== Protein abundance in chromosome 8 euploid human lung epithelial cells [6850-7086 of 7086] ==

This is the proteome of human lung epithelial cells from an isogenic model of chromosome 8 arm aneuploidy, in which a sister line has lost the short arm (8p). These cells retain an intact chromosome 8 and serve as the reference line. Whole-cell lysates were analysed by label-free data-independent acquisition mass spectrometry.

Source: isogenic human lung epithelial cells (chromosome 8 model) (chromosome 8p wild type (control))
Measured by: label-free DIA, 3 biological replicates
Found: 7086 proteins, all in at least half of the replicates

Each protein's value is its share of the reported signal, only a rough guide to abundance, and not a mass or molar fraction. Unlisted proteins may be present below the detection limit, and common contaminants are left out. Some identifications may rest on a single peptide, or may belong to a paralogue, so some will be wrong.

ARNT (Aryl hydrocarbon receptor nuclear translocator): 3 ppm; RFX5 (DNA-binding protein RFX5): 2.9 ppm; KANSL1 (KAT8 regulatory NSL complex subunit 1): 2.9 ppm; PUS7L (Pseudouridylate synthase PUS7L): 2.9 ppm; TRIM65 (E3 ubiquitin-protein ligase TRIM65): 2.9 ppm; DNAJC1 (DnaJ homolog subfamily C member 1): 2.9 ppm; ZNF592 (Zinc finger protein 592): 2.9 ppm; ABL1 (Tyrosine-protein kinase ABL1): 2.9 ppm; WDFY3 (WD repeat and FYVE domain-containing protein 3): 2.9 ppm; SZT2 (KICSTOR complex protein SZT2): 2.9 ppm; MPP2 (MAGUK p55 subfamily member 2): 2.9 ppm; TTC21B (Tetratricopeptide repeat protein 21B): 2.9 ppm; CCDC32 (Coiled-coil domain-containing protein 32): 2.9 ppm; SMYD4 (Protein-lysine N-methyltransferase SMYD4): 2.9 ppm; VSNL1 (Visinin-like protein 1): 2.9 ppm; TMEM65 (Transmembrane protein 65): 2.9 ppm; SLC25A31 (ADP/ATP translocase 4): 2.9 ppm; MUTYH (Adenine DNA glycosylase): 2.9 ppm; RELB (Transcription factor RelB): 2.8 ppm; STK33 (Serine/threonine-protein kinase 33): 2.8 ppm; TAF5 (Transcription initiation factor TFIID subunit 5): 2.8 ppm; DENND4B (DENN domain-containing protein 4B): 2.8 ppm; LY6D (Lymphocyte antigen 6D): 2.8 ppm; MBP (Myelin basic protein): 2.8 ppm; ZNF565 (Zinc finger protein 565): 2.8 ppm; FANCC (Fanconi anemia group C protein): 2.8 ppm; THAP12 (52 kDa repressor of the inhibitor of the protein kinase): 2.8 ppm; ZNF644 (Zinc finger protein 644): 2.8 ppm; CHSY3 (Chondroitin sulfate synthase 3): 2.8 ppm, detected in 2 of 3; KANSL3 (KAT8 regulatory NSL complex subunit 3): 2.8 ppm.
ASB3 (Ankyrin repeat and SOCS box protein 3): 2.8 ppm; ARID4B (AT-rich interactive domain-containing protein 4B): 2.8 ppm; USP33 (Ubiquitin carboxyl-terminal hydrolase 33): 2.8 ppm; MAGED1 (Melanoma-associated antigen D1): 2.8 ppm; GATAD1 (GATA zinc finger domain-containing protein 1): 2.8 ppm; RNF168 (E3 ubiquitin-protein ligase RNF168): 2.8 ppm; MAP3K4 (Mitogen-activated protein kinase kinase kinase 4): 2.7 ppm; DENND6A (Protein DENND6A): 2.7 ppm; SH3D19 (SH3 domain-containing protein 19): 2.7 ppm; MGA (MAX gene-associated protein): 2.7 ppm; NFRKB (Nuclear factor related to kappa-B-binding protein): 2.7 ppm; JAG1 (Protein jagged-1): 2.7 ppm; STARD4 (StAR-related lipid transfer protein 4): 2.7 ppm; CTSH (Pro-cathepsin H): 2.7 ppm; KIF15 (Kinesin-like protein KIF15): 2.7 ppm; ASAP3 (Arf-GAP with SH3 domain, ANK repeat and PH domain-containing protein 3): 2.6 ppm; SLC38A10 (Solute carrier family 38 member 10): 2.6 ppm; PIGW (Glucosaminyl-phosphatidylinositol-acyltransferase PIGW): 2.6 ppm; ZBTB1 (Zinc finger and BTB domain-containing protein 1): 2.6 ppm; OSBP2 (Oxysterol-binding protein 2): 2.6 ppm; TNS1 (Tensin-1): 2.6 ppm, detected in 2 of 3; ACE2 (Angiotensin-converting enzyme 2): 2.6 ppm; LIN54 (Protein lin-54 homolog): 2.6 ppm; ZFYVE9 (Zinc finger FYVE domain-containing protein 9): 2.6 ppm; LIN52 (Protein lin-52 homolog): 2.6 ppm; HMOX1 (Heme oxygenase 1): 2.6 ppm; ZNF672 (Zinc finger protein 672): 2.5 ppm; GEN1 (Flap endonuclease GEN homolog 1): 2.5 ppm; NCOA6 (Nuclear receptor coactivator 6): 2.5 ppm; TYK2 (Non-receptor tyrosine-protein kinase TYK2): 2.5 ppm.
MAFG (Transcription factor MafG): 2.5 ppm; ZHX1 (Zinc fingers and homeoboxes protein 1): 2.5 ppm; SAMD4A (Protein Smaug homolog 1): 2.5 ppm; RASGRP3 (Ras guanyl-releasing protein 3): 2.5 ppm; FST (Follistatin): 2.5 ppm; MARCHF6 (E3 ubiquitin-protein ligase MARCHF6): 2.5 ppm; PIP5K1C (Phosphatidylinositol 4-phosphate 5-kinase type-1 gamma): 2.5 ppm; BPGM (Bisphosphoglycerate mutase): 2.5 ppm; ATL1 (Atlastin-1): 2.5 ppm; SLC35A3 (UDP-N-acetylglucosamine transporter): 2.5 ppm; ZZZ3 (ZZ-type zinc finger-containing protein 3): 2.5 ppm; CLIC3 (Chloride intracellular channel protein 3): 2.4 ppm; PHACTR2 (Phosphatase and actin regulator 2): 2.4 ppm; MLYCD (Malonyl-CoA decarboxylase, mitochondrial): 2.4 ppm; NR2C1 (Nuclear receptor subfamily 2 group C member 1): 2.4 ppm; DNM1 (Dynamin-1): 2.4 ppm; IQCB1 (IQ calmodulin-binding motif-containing protein 1): 2.4 ppm; REXO1 (RNA exonuclease 1 homolog): 2.4 ppm; SLC25A26 (Mitochondrial S-adenosylmethionine carrier protein): 2.4 ppm; IFT80 (Intraflagellar transport protein 80 homolog): 2.4 ppm; VSTM2L (V-set and transmembrane domain-containing protein 2-like protein): 2.4 ppm; DMXL2 (DmX-like protein 2): 2.4 ppm; RGPD1/RGPD2 (RANBP2-like and GRIP domain-containing protein 1): 2.4 ppm; DENND4A (C-myc promoter-binding protein): 2.4 ppm; TMEM161A (Transmembrane protein 161A): 2.4 ppm; GAS2L1 (GAS2-like protein 1): 2.4 ppm; IFNGR1 (Interferon gamma receptor 1): 2.4 ppm; TCEA3 (Transcription elongation factor A protein 3): 2.4 ppm; OBSL1 (Obscurin-like protein 1): 2.4 ppm; AGFG2 (Arf-GAP domain and FG repeat-containing protein 2): 2.3 ppm.
ZMYND11 (Zinc finger MYND domain-containing protein 11): 2.3 ppm; R3HDM1 (R3H domain-containing protein 1): 2.3 ppm; ZDHHC24 (Probable palmitoyltransferase ZDHHC24): 2.3 ppm, detected in 2 of 3; UNC13D (Protein unc-13 homolog D): 2.3 ppm; GTF3A (Transcription factor IIIA): 2.3 ppm; SLC9A8 (Sodium/hydrogen exchanger 8): 2.3 ppm; SNX14 (Sorting nexin-14): 2.3 ppm; METAP1D (Methionine aminopeptidase 1D, mitochondrial): 2.3 ppm; KIF7 (Kinesin-like protein KIF7): 2.3 ppm; SYT1 (Synaptotagmin-1): 2.3 ppm, detected in 2 of 3; NFATC3 (Nuclear factor of activated T-cells, cytoplasmic 3): 2.3 ppm; DMD (Dystrophin): 2.3 ppm; TRIM38 (E3 ubiquitin-protein ligase TRIM38): 2.2 ppm; NCOA4 (Nuclear receptor coactivator 4): 2.2 ppm; L3HYPDH (Trans-3-hydroxy-L-proline dehydratase): 2.2 ppm; FSTL1 (Follistatin-related protein 1): 2.2 ppm; SUPT20H (Transcription factor SPT20 homolog): 2.2 ppm; L3MBTL3 (Lethal(3)malignant brain tumor-like protein 3): 2.2 ppm; KDM8 (Bifunctional peptidase and arginyl-hydroxylase JMJD5): 2.2 ppm; TNK1 (Non-receptor tyrosine-protein kinase TNK1): 2.2 ppm; CENPC (Centromere protein C): 2.2 ppm; ZDHHC21 (Palmitoyltransferase ZDHHC21): 2.2 ppm; PRDM2 (PR domain zinc finger protein 2): 2.2 ppm; HROB (Homologous recombination OB-fold protein): 2.1 ppm; ABCC10 (ATP-binding cassette sub-family C member 10): 2.1 ppm; ZNF512 (Zinc finger protein 512): 2.1 ppm; ZNF320 (Zinc finger protein 320): 2.1 ppm; RFXAP (Regulatory factor X-associated protein): 2.1 ppm; SPOCK2 (Testican-2): 2.1 ppm; PCDHA11 (Protocadherin alpha-11): 2.1 ppm.
BIN3 (Bridging integrator 3): 2.1 ppm; SLC27A6 (Long-chain fatty acid transport protein 6): 2.1 ppm, detected in 2 of 3; ALS2CL (ALS2 C-terminal-like protein): 2 ppm; CA5B (Carbonic anhydrase 5B, mitochondrial): 2 ppm; TMEM168 (Transmembrane protein 168): 2 ppm, detected in 2 of 3; CRTC2 (CREB-regulated transcription coactivator 2): 2 ppm; TPK1 (Thiamine pyrophosphokinase 1): 2 ppm; DLK2 (Protein delta homolog 2): 2 ppm; XXYLT1 (Xyloside xylosyltransferase 1): 1.9 ppm; TENT2 (Poly(A) RNA polymerase GLD2): 1.9 ppm; SGK3 (Serine/threonine-protein kinase Sgk3): 1.9 ppm; COQ10B (Coenzyme Q-binding protein COQ10 homolog B, mitochondrial): 1.9 ppm; PCSK1 (Neuroendocrine convertase 1): 1.9 ppm; TMEM62 (Transmembrane protein 62): 1.9 ppm; TUBGCP5 (Gamma-tubulin complex component 5): 1.9 ppm; NAV1 (Neuron navigator 1): 1.9 ppm; WDR37 (WD repeat-containing protein 37): 1.9 ppm; PBX2/PBX3/PBX4 (Pre-B-cell leukemia transcription factor 2): 1.9 ppm; L3MBTL2 (Lethal(3)malignant brain tumor-like protein 2): 1.9 ppm; GSTM4 (Glutathione S-transferase Mu 4): 1.9 ppm; WDR83 (WD repeat domain-containing protein 83): 1.8 ppm; MLLT10 (Protein AF-10): 1.8 ppm; FAM219A (Protein FAM219A): 1.8 ppm; ZNF691 (Zinc finger protein 691): 1.8 ppm; KATNBL1 (KATNB1-like protein 1): 1.8 ppm; PHF10 (PHD finger protein 10): 1.8 ppm; ANKRD16 (Ankyrin repeat domain-containing protein 16): 1.8 ppm; NUDT8 (Mitochondrial coenzyme A diphosphatase NUDT8): 1.8 ppm; PNPLA2 (Patatin-like phospholipase domain-containing protein 2): 1.8 ppm, detected in 2 of 3; ALKBH3 (Alpha-ketoglutarate-dependent dioxygenase alkB homolog 3): 1.8 ppm.
FADS3 (Fatty acid desaturase 3): 1.7 ppm; CRTC3 (CREB-regulated transcription coactivator 3): 1.7 ppm; RAD51AP1 (RAD51-associated protein 1): 1.7 ppm; NTAQ1 (Protein N-terminal glutamine amidohydrolase): 1.7 ppm, detected in 2 of 3; ATP11B (Phospholipid-transporting ATPase IF): 1.7 ppm; RFWD3 (E3 ubiquitin-protein ligase RFWD3): 1.7 ppm; WDTC1 (WD and tetratricopeptide repeats protein 1): 1.7 ppm; CCDC61 (Centrosomal protein CCDC61): 1.7 ppm; SLC6A7 (Sodium-dependent proline transporter): 1.6 ppm; NTAN1 (Protein N-terminal asparagine amidohydrolase): 1.6 ppm; PHYH (Phytanoyl-CoA dioxygenase, peroxisomal): 1.6 ppm; ATM (Serine-protein kinase ATM): 1.6 ppm; TGFB2 (Transforming growth factor beta-2 proprotein): 1.6 ppm, detected in 2 of 3; AP5S1 (AP-5 complex subunit sigma-1): 1.6 ppm; FBXL17 (F-box/LRR-repeat protein 17): 1.6 ppm; SH2B1 (SH2B adapter protein 1): 1.6 ppm; GAS6 (Growth arrest-specific protein 6): 1.6 ppm; SENP2 (Sentrin-specific protease 2): 1.6 ppm; MGLL (Monoglyceride lipase): 1.6 ppm; CLEC16A (Protein CLEC16A): 1.6 ppm; GPSM2 (G-protein-signaling modulator 2): 1.6 ppm; C9orf72 (Guanine nucleotide exchange factor C9orf72): 1.6 ppm; PLEKHA7 (Pleckstrin homology domain-containing family A member 7): 1.5 ppm; MTF1 (Metal regulatory transcription factor 1): 1.5 ppm; KAT5 (Histone acetyltransferase KAT5): 1.5 ppm; SDR16C5 (Epidermal retinol dehydrogenase 2): 1.5 ppm; PFKFB3 (6-phosphofructo-2-kinase/fructose-2,6-bisphosphatase 3): 1.5 ppm, detected in 2 of 3; ASXL2 (Putative Polycomb group protein ASXL2): 1.5 ppm, detected in 2 of 3; AHDC1 (Transcription factor Gibbin): 1.5 ppm; NEK3 (Serine/threonine-protein kinase Nek3): 1.5 ppm.
LRRK2 (Leucine-rich repeat serine/threonine-protein kinase 2): 1.5 ppm; KLHDC3 (Kelch domain-containing protein 3): 1.4 ppm; ZBTB17 (Zinc finger and BTB domain-containing protein 17): 1.4 ppm; PCSK9 (Proprotein convertase subtilisin/kexin type 9): 1.4 ppm; KANSL2 (KAT8 regulatory NSL complex subunit 2): 1.4 ppm; ARHGAP45 (Rho GTPase-activating protein 45): 1.4 ppm; MANBA (Beta-mannosidase): 1.4 ppm; MIS18BP1 (Mis18-binding protein 1): 1.4 ppm, detected in 2 of 3; ADGRF4 (Adhesion G protein-coupled receptor F4): 1.3 ppm; TRMT10A (tRNA methyltransferase 10 homolog A): 1.3 ppm; DESI2 (Deubiquitinase DESI2): 1.3 ppm, detected in 2 of 3; JMY (Junction-mediating and -regulatory protein): 1.3 ppm; SPATA20 (Spermatogenesis-associated protein 20): 1.3 ppm, detected in 2 of 3; DUSP1 (Dual specificity protein phosphatase 1): 1.3 ppm; TECPR1 (Tectonin beta-propeller repeat-containing protein 1): 1.3 ppm; FERRY3 (Ferry endosomal RAB5 effector complex subunit 3): 1.3 ppm; NHLRC3 (NHL repeat-containing protein 3): 1.3 ppm, detected in 2 of 3; COQ7 (NADPH-dependent 3-demethoxyubiquinone 3-hydroxylase, mitochondrial): 1.2 ppm; TSPYL2 (Testis-specific Y-encoded-like protein 2): 1.2 ppm; TBCK (TBC domain-containing protein kinase-like protein): 1.2 ppm; CDH2 (Cadherin-2): 1.2 ppm; TBC1D8 (TBC1 domain family member 8): 1.2 ppm; MSLN (Mesothelin): 1.2 ppm; MFSD6 (Major facilitator superfamily domain-containing protein 6): 1.1 ppm; KAT14 (Cysteine-rich protein 2-binding protein): 1.1 ppm; MTMR14 (Phosphatidylinositol-3,5-bisphosphate 3-phosphatase MTMR14): 1.1 ppm; MYORG (Myogenesis-regulating glycosidase): 1.1 ppm; RAB11FIP2 (Rab11 family-interacting protein 2): 1 ppm, detected in 2 of 3; PLEKHG5 (Pleckstrin homology domain-containing family G member 5): 1 ppm; DOK1 (Docking protein 1): 1 ppm, detected in 2 of 3.
RBFA (Putative ribosome-binding factor A, mitochondrial): 1 ppm, detected in 2 of 3; ZNF354B (Zinc finger protein 354B): 0.96 ppm; FMNL1 (Formin-like protein 1): 0.94 ppm; STK32C (Serine/threonine-protein kinase 32C): 0.93 ppm; CSPG4 (Chondroitin sulfate proteoglycan 4): 0.92 ppm; SLC39A9 (Zinc transporter ZIP9): 0.91 ppm; GK/GK3 (Glycerol kinase): 0.89 ppm, detected in 2 of 3; MAPKAPK5 (MAP kinase-activated protein kinase 5): 0.85 ppm, detected in 2 of 3; TBC1D1 (TBC1 domain family member 1): 0.83 ppm; AS3MT (Arsenite methyltransferase): 0.75 ppm, detected in 2 of 3; HIVEP2 (Transcription factor HIVEP2): 0.67 ppm; RASSF7 (Ras association domain-containing protein 7): 0.65 ppm; ZNF189 (Zinc finger protein 189): 0.6 ppm, detected in 2 of 3; RBPMS (RNA-binding protein with multiple splicing): 0.59 ppm, detected in 2 of 3; HABP4 (Intracellular hyaluronan-binding protein 4): 0.59 ppm; TFPI (Tissue factor pathway inhibitor): 0.54 ppm, detected in 2 of 3; MTCL1 (Microtubule cross-linking factor 1): 0.54 ppm, detected in 2 of 3; RCOR3 (REST corepressor 3): 0.53 ppm, detected in 2 of 3; PALMD (Palmdelphin): 0.52 ppm; ADD2 (Beta-adducin): 0.5 ppm, detected in 2 of 3; MFSD14B (Hippocampus abundant transcript-like protein 1): 0.46 ppm; CRYL1 (Lambda-crystallin homolog): 0.42 ppm, detected in 2 of 3; SEPSECS (O-phosphoseryl-tRNA(Sec) selenium transferase): 0.39 ppm, detected in 2 of 3; COBL (Protein cordon-bleu): 0.39 ppm; CLCN2 (Chloride channel protein 2): 0.26 ppm, detected in 2 of 3; WDR20 (WD repeat-containing protein 20): 0.25 ppm, detected in 2 of 3; SNAI2 (Zinc finger protein SNAI2): 0.23 ppm, detected in 2 of 3.